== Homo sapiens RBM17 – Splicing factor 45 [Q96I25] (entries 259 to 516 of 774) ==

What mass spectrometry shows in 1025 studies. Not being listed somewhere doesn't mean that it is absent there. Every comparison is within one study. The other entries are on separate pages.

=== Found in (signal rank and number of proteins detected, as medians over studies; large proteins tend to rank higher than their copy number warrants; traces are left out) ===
• RC-K8 cells	#2000 of 7800 (1 study)
• MOLM-13 cells	#1700 of 5800 (3 studies, 1100 to 2000)
• HPB-ALL cells	#1300 of 3200 (1 study)
• SW48 cells	#1300 of 3400 (1 study)
• iPSC-derived cardiac cells	#1900 of 6800 (1 study)
• HPAF-II cells	#1600 of 4900 (1 study)
• Ramos cells	#1500 of 4500 (5 studies, 1100 to 2100)
• HUVEC	#2000 of 7500 (4 studies, 1700 to 2500)
• H9 embryonic stem cells	#1500 of 4600 (1 study)
• lymphoblastoid cells	#1400 of 3600 (2 studies, 1300 to 1500)
• pleura	#1700 of 5500 (1 study)
• renal proximal tubular epithelial cells	#2000 of 7500 (1 study)
• DAOY cells	#1800 of 5900 (2 studies, 640 to 2900)
• low-grade serous ovarian carcinoma cell lines	#1700 of 5500 (1 study)
• dentate gyrus	#1600 of 4900 (1 study)
• A549 cells (Homo sapiens with Human adenovirus C serotype 5)	#1700 of 5600 (1 study)
• A549 cells (Homo sapiens with Severe acute respiratory syndrome coronavirus 2)	#1600 of 4500 (3 studies, 1300 to 1900)
• ARPE-19 cells	#1900 of 6600 (2 studies, 1600 to 2200)
• Capan-2 cells	#1600 of 4900 (1 study)
• pelvis bone marrow	#1700 of 5500 (1 study)
• liver endothelial cells	#2100 of 8400 (1 study)
• vertebra	#1800 of 5700 (1 study)
• cardiac endothelial cells	#2100 of 8400 (1 study)
• blood outgrowth endothelial cells	#2100 of 8300 (1 study)
• KM12L4a cells	#1800 of 5600 (1 study)
• CD8+ T cells	#1200 of 2600 (3 studies, 1100 to 1700)
• HUVEC-CS cells	#1800 of 5900 (1 study)
• C-28/I2 cells	#1500 of 3800 (1 study)
• pancreatic tumor	#2100 of 8200 (2 studies, 1600 to 2700)
• SUM159PT cells	#1800 of 5600 (5 studies, 1700 to 2300)
• PL-21 cells	#1800 of 5700 (1 study)
• A375R cells	#1800 of 5600 (1 study)
• astrocytes (Homo sapiens with Severe acute respiratory syndrome coronavirus 2)	#1800 of 5600 (1 study)
• glioma stem cells	#2000 of 7000 (3 studies, 1800 to 2300)
• SQ20B cells	#1400 of 3200 (1 study)
• A549-hACE2 cells (Homo sapiens with Severe acute respiratory syndrome coronavirus 2)	#1900 of 6700 (1 study)
• pericytes (Homo sapiens with Human immunodeficiency virus 1 with Severe acute respiratory syndrome coronavirus 2)	#1900 of 6500 (1 study)
• liver sinusoidal endothelial cells	#2000 of 6800 (1 study)
• VCaP cells	#1900 of 6300 (2 studies, 1400 to 2400)
• MCF10A cells	#1900 of 6000 (8 studies, middle half 1700 to 2100)
• A549-hACE2 cells	#2000 of 6700 (1 study)
• induced regulatory T cells	#1400 of 3500 (1 study)
• cerebral organoids	#1800 of 5700 (8 studies, middle half 1300 to 2300)
• SW480 and SW620 cells	#1500 of 3700 (1 study)
• thymus	#1400 of 3100 (1 study)
• ACH-3P cells	#1200 of 2600 (1 study)
• OVCAR-8 cells	#1900 of 6300 (2 studies, 1300 to 2600)
• MDA-MB-468 cells	#1800 of 5600 (5 studies, 1500 to 2000)
• HFFF2 cells (Homo sapiens with Human betaherpesvirus 5)	#2000 of 6800 (1 study)
• BT-549 cells	#1900 of 5900 (4 studies, 1200 to 2100)
• fibroblasts (Homo sapiens with Murine respirovirus)	#2100 of 7300 (1 study)
• ovary	#1500 of 3600 (2 studies, 930 to 2000)
• activated CD4+ T cells	#1400 of 3400 (1 study)
• luminal progenitor cells	#1900 of 5800 (1 study)
• mesenchymal stem cells	#2100 of 6900 (2 studies, 2000 to 2100)
• lung adenocarcinoma cells	#2100 of 7100 (2 studies, 920 to 3300)
• SaOS-2 cells	#1800 of 5400 (2 studies, 1600 to 2100)
• Merkel cell carcinoma xenograft tumor (Homo sapiens with Mus musculus)	#2600 of 11000 (1 study)
• HBLAK cells	#1200 of 2400 (1 study)
• NBL-S cells	#1600 of 3900 (1 study)
• HGEK-16 gingival keratinocytes (Homo sapiens with Aggregatibacter aphrophilus with Aggregatibacter actinomycetemcomitans)	#1400 of 3300 (1 study)
• urothelial cells	#2200 of 7500 (1 study)
• skin tumor	#2000 of 6500 (1 study)
• RD cells	#2200 of 7700 (2 studies, 1800 to 2600)
• KM12C cells	#2100 of 6800 (1 study)
• HGEK-16 gingival keratinocytes (Homo sapiens with Aggregatibacter aphrophilus)	#1400 of 3300 (1 study)
• BT-20 cells	#2000 of 6000 (2 studies, 1500 to 2400)
• SK-N-SH cells (Homo sapiens with Severe acute respiratory syndrome coronavirus 2)	#1700 of 4600 (1 study)
• pheochromocytoma cells	#1500 of 3600 (1 study)
• ALL-SIL cells	#1500 of 3300 (1 study)
• HSMM-C3 cells	#1600 of 4100 (1 study)
• LS174T cells	#1700 of 4700 (2 studies, 1500 to 2000)
• MM6 cells	#2000 of 5900 (1 study)
• SK-MEL-28 cells	#2100 of 7000 (2 studies, 2100 to 2200)
• bone marrow leukemic blasts	#1200 of 2200 (1 study)
• ovarian clear cell carcinoma cells	#2000 of 6100 (1 study)
• MDA-MB-231 cells	#1800 of 4900 (30 studies, middle half 1500 to 2100)
• chronic lymphocytic leukemia cells	#1600 of 3800 (3 studies, 880 to 1600)
• HGEK-16 gingival keratinocytes (Homo sapiens with Aggregatibacter actinomycetemcomitans)	#1500 of 3300 (1 study)
• HFFF-TERT fibroblasts (Homo sapiens with Human betaherpesvirus 5)	#2100 of 7000 (2 studies, 1800 to 2500)
• T47D cells	#1700 of 4300 (8 studies, middle half 1500 to 1800)
• bone marrow plasma cells	#1800 of 4900 (2 studies, 1700 to 1900)
• NT2-D1 cells	#1800 of 4800 (1 study)
• LNCaP cells	#2000 of 6000 (7 studies, 1100 to 3000)
• cervical squamous cell carcinoma cells	#2000 of 6300 (1 study)
• pancreas	#1900 of 5400 (4 studies, 650 to 3000)
• tumor pericytes	#1900 of 5600 (1 study)
• aortic smooth muscle cells	#1900 of 5300 (1 study)
• OCI-AML3 cells	#1700 of 4300 (3 studies, 1200 to 1800)
• HL-60 cells	#1900 of 5500 (4 studies, 930 to 2500)
• trophoblast stem cells	#1900 of 5200 (2 studies, 1600 to 2100)
• granulosa cells	#2000 of 5700 (1 study)
• SKM-1 cells	#2000 of 6000 (1 study)
• Panc-1 cells	#2100 of 6600 (5 studies, 1400 to 3200)
• iPSC-derived cardiomyocytes	#2100 of 6200 (5 studies, 1200 to 4600)
• OV81.2 cells	#2200 of 7200 (1 study)
• HSB-2 cells	#1500 of 3300 (1 study)
• metastatic pancreatic ductal adenocarcinoma tumor	#2200 of 7000 (1 study)
• HGEK-16 gingival keratinocytes	#1500 of 3100 (1 study)
• monocytes	#1400 of 3000 (3 studies, 1300 to 1900)
• RPMI-8226 cells	#2100 of 6200 (2 studies, 2000 to 2200)
• CuFi-5 cells	#1600 of 3700 (1 study)
• A375 cells	#2000 of 6000 (13 studies, middle half 1400 to 2300)
• Ishikawa cells	#1900 of 5400 (2 studies, 1200 to 2600)
• glioblastoma cells	#2200 of 6800 (4 studies, 1700 to 3200)
• pericytes	#2100 of 6500 (1 study)
• U2OS cells	#1800 of 4800 (20 studies, middle half 1600 to 2200)
• iPSC-derived endothelial cells	#2200 of 6700 (1 study)
• PC-3 cells	#2200 of 6600 (8 studies, middle half 1500 to 2400)
• Huh1 cells	#2000 of 5900 (2 studies, 1800 to 2300)
• GP2d cells	#2100 of 6200 (1 study)
• A673 cells	#2100 of 5900 (2 studies, 1600 to 2500)
• cholangiocytes	#2300 of 7500 (1 study)
• H460 cells	#1800 of 4800 (2 studies, 1700 to 2000)
• BE(2)-C cells	#2000 of 5400 (2 studies, 1500 to 2400)
• Expi293F cells	#1600 of 3400 (1 study)
• MO3.13 cells	#1300 of 2400 (2 studies, 1100 to 1500)
• iPS cells	#1600 of 3400 (5 studies, 910 to 1600)
• RMG-1 cells	#1400 of 2500 (1 study)
• Caki-1 cells	#1600 of 3400 (1 study)
• tonsil	#1900 of 5000 (1 study)
• peripheral blood mononuclear cells	#2100 of 6100 (4 studies, 870 to 2400)
• blastocyst	#2100 of 5800 (1 study)
• coronary artery endothelial cells	#1900 of 4700 (3 studies, 1600 to 1900)
• BT40 cells	#1900 of 4600 (1 study)
• induced neurons	#2100 of 5900 (5 studies, 670 to 2300)
• DLD-1 cells	#1700 of 3800 (9 studies, middle half 1400 to 2000)
• HFF-1 cells	#2300 of 7200 (2 studies, 2100 to 2500)
• breast tumor	#1900 of 4600 (5 studies, 1400 to 1900)
• brainstem organoids	#1500 of 3000 (1 study)
• QH cells	#1600 of 3500 (1 study)
• OE33 cells	#1800 of 4600 (2 studies, 1400 to 2300)
• HMy2.C1R cells	#2400 of 7700 (1 study)
• HK-2 cells	#1900 of 4600 (2 studies, 1500 to 2200)
• JHOC-5 cells	#2300 of 6900 (2 studies, 1900 to 2700)
• DU145 cells	#2200 of 6200 (2 studies, 1900 to 2500)
• urothelial cells (Homo sapiens with BK polyomavirus)	#2400 of 7500 (1 study)
• THP-1 macrophages	#1900 of 4900 (7 studies, 630 to 2200)
• CD34+ bone marrow cells	#1800 of 4100 (1 study)
• OMM2.5 cells	#1600 of 3400 (1 study)
• iPSC-derived myoblasts	#2100 of 5700 (1 study)
• SiHa cells (Homo sapiens with Human papillomavirus type 16)	#1700 of 3900 (1 study)
• endothelial colony forming cells	#2500 of 8300 (1 study)
• Mono-Mac-6 cells	#2200 of 6000 (1 study)
• DKFZ-BT40 cells	#2100 of 5600 (1 study)
• foreskin fibroblasts	#2400 of 7200 (1 study)
• PLB-985 cells	#2200 of 5900 (1 study)
• pelvis	#2100 of 5400 (1 study)
• PNT1A cells	#2100 of 5300 (1 study)
• CCRF-CEM cells	#1700 of 3600 (1 study)
• exocrine pancreas	#2200 of 5800 (2 studies, 2000 to 2300)
• pluripotent stem cell-derived neurons	#1800 of 4100 (1 study)
• iPSC-derived dopaminergic neurons	#2700 of 8800 (1 study)
• ChiPS4 cells	#1800 of 3900 (1 study)
• HFFF2 cells	#2300 of 6700 (1 study)
• HFF-1 cells (Homo sapiens with Human betaherpesvirus 5)	#2100 of 5100 (1 study)
• pancreatic duct-like organoids	#2100 of 5200 (2 studies, 1800 to 2400)
• colorectal tumor	#2300 of 6100 (3 studies, 2100 to 2500)
• U251 cells	#2100 of 5400 (3 studies, 2100 to 2600)
• limbal epithelial stem cells	#1900 of 4100 (1 study)
• coronary artery smooth muscle cells	#1900 of 4000 (1 study)
• AMO-1 cells	#1800 of 3900 (2 studies, 1400 to 2200)
• ERα-CALUX cells	#2000 of 4700 (1 study)
• 451Lu cells	#1800 of 4000 (1 study)
• Ewing sarcoma xenograft tumors (Homo sapiens with Mus musculus)	#2200 of 5600 (1 study)
• regulatory T cells	#1600 of 3100 (1 study)
• cartilage chondrocytes	#1600 of 3100 (1 study)
• A431/CCKBR cells	#1700 of 3500 (1 study)
• PEER cells	#1700 of 3400 (1 study)
• skull bone marrow	#1900 of 4300 (1 study)
• iPSC-derived cardiomyocyte differentiation culture	#2000 of 4400 (1 study)
• brain microvascular endothelial cells	#2100 of 4900 (5 studies, 1900 to 2500)
• OMM2.3 cells	#1700 of 3300 (1 study)
• HBEC3-KT cells	#2000 of 4600 (1 study)
• EGI-1 cells	#2300 of 5800 (1 study)
• vertebra bone marrow	#2200 of 5400 (1 study)
• C1R cells	#1400 of 2200 (1 study)
• enteroids	#2400 of 6300 (1 study)
• BJ-5ta cells	#2400 of 6400 (1 study)
• IGROV1 cells	#2200 of 5200 (1 study)
• CD3+ T cells	#1700 of 3100 (1 study)
• MOLT-16 cells	#1700 of 3400 (1 study)
• U-87 MG cells	#2700 of 7900 (2 studies, 2200 to 3200)
• ovarian carcinoma	#2000 of 4400 (1 study)
• SCC-25 cells	#1700 of 3300 (1 study)
• ovarian tumor	#2600 of 7300 (3 studies, 1400 to 2600)
• conventional CD4+ T cells	#1700 of 3000 (1 study)
• pancreatic cancer cell lines	#1800 of 3500 (1 study)
• ECRF24 cells	#1800 of 3300 (1 study)
• umbilical cord blood	#1400 of 2200 (1 study)
• KARPAS-45 cells	#1800 of 3400 (1 study)
• intermediate monocytes	#2000 of 4100 (1 study)
• THP-1 cells (Homo sapiens with Semliki Forest virus)	#2100 of 4900 (1 study)
• IMR-90 cells	#2600 of 7500 (1 study)
• lung	#2600 of 7300 (4 studies, 1400 to 3400)
• OE19 cells	#1800 of 3200 (1 study)
• patient-derived glioblastoma cells	#2000 of 4100 (1 study)
• HCC1937 cells	#2000 of 4100 (1 study)
• pancreatic neuroendocrine neoplasm	#2600 of 7000 (1 study)
• MelJuSo cells	#2200 of 5000 (2 studies, 2100 to 2400)
• LN-229 cells	#1700 of 2900 (1 study)
• WM239A cells	#2600 of 7200 (1 study)
• iPSC-derived midbrain progenitor cells	#2500 of 6700 (1 study)
• H1299 cells	#2400 of 5900 (2 studies, 1900 to 2800)
• pancreatic islets	#2100 of 4700 (3 studies, 2000 to 2300)
• HSC-6 cells	#1800 of 3200 (1 study)
• differentiated neural progenitor cells	#2400 of 5900 (1 study)
• lung tumor	#2600 of 6800 (2 studies, 2000 to 3200)
• jejunal enteroids	#2600 of 6700 (1 study)
• NCI-H2030 cells	#2400 of 5600 (2 studies, 1900 to 2900)
• A549 cells (Homo sapiens with Influenza B virus)	#2300 of 5300 (1 study)
• MRC-5 cells (Homo sapiens with Simian adenovirus Y25 with Severe acute respiratory syndrome coronavirus 2)	#2400 of 5900 (1 study)
• melanoma tumor	#1600 of 2700 (1 study)
• ACHN cells	#1800 of 3400 (1 study)
• diffuse intrinsic pontine glioma cells	#1600 of 2600 (1 study)
• nasal mucosa	#2000 of 4000 (1 study)
• intrahepatic cholangiocarcinoma cell lines	#1600 of 2700 (1 study)
• umbilical vein endothelial cells	#2400 of 5900 (3 studies, 1900 to 3100)
• hepatic stellate cells	#2500 of 6400 (1 study)
• neural stem cell spheroids	#1600 of 2600 (1 study)
• H1944 cells	#1600 of 2700 (1 study)
• SK-OV-3 cells	#2200 of 4800 (3 studies, 1300 to 2600)
• NCI-H838 cells	#1800 of 3100 (1 study)
• RT-112 cells	#1600 of 2600 (1 study)
• A549-ACE2 cells (Homo sapiens with Severe acute respiratory syndrome-related coronavirus)	#2400 of 5700 (1 study)
• DKFZ-BT66 cells	#2400 of 5700 (1 study)
• patient-derived tumoroids	#2600 of 6600 (1 study)
• RPTEC/TERT1 cells	#1900 of 3300 (2 studies, 1700 to 2000)
• astrocytes	#2200 of 4800 (2 studies, 2000 to 2500)
• PC-3 and PC-3M cells	#1600 of 2600 (1 study)
• SNU-387 cells	#2600 of 6300 (2 studies, 2000 to 3200)
• CaOV3 cells	#2300 of 5000 (1 study)
• frontal lobe	#1800 of 3000 (1 study)
• SW1463 cells	#3000 of 8600 (1 study)
• SU-DIPGXIII cells	#1700 of 2600 (1 study)
• HCCLM3 cells	#2500 of 5800 (1 study)
• H1975 cells	#1800 of 3000 (1 study)
• nasal epithelium ALI culture	#2200 of 4300 (1 study)
• RPE1 cells	#2200 of 4600 (3 studies, 1400 to 2300)
• cardiac organoids	#2300 of 5000 (2 studies, 2100 to 2500)
• proximal tubular epithelial cells	#2600 of 6400 (1 study)
• colon	#2300 of 4800 (3 studies, 2200 to 2900)
• skin fibroblasts	#2200 of 4300 (6 studies, 1700 to 3100)
• iPSC-derived midbrain dopaminergic neurons	#2700 of 6800 (2 studies, 2300 to 3200)
• keratinocytes	#2200 of 4300 (3 studies, 1900 to 3200)
• neuroepithelial stem cells	#1900 of 3200 (1 study)
• brain organoids (Homo sapiens with Oropouche virus)	#2400 of 5200 (1 study)
• stem cell-derived islets	#2300 of 4700 (1 study)
• jejunal enterocytes	#2600 of 6200 (1 study)
• NCI-H1650 cells	#1900 of 3300 (1 study)
• MRC-5 cells	#2300 of 4700 (2 studies, 2200 to 2400)
• KMS-34 cells	#2300 of 4700 (1 study)
• ES-2 cells	#2300 of 4800 (1 study)
• N/TERT keratinocytes	#2300 of 4700 (1 study)
• Huh7 xenograft tumor (Homo sapiens with Mus musculus)	#2200 of 4400 (1 study)
• nasal epithelium ALI culture (Homo sapiens with Severe acute respiratory syndrome coronavirus 2)	#2200 of 4300 (1 study)
• H4 neuroglioma cells	#2000 of 3500 (1 study)
• MDA-MB-415 cells	#2200 of 4000 (1 study)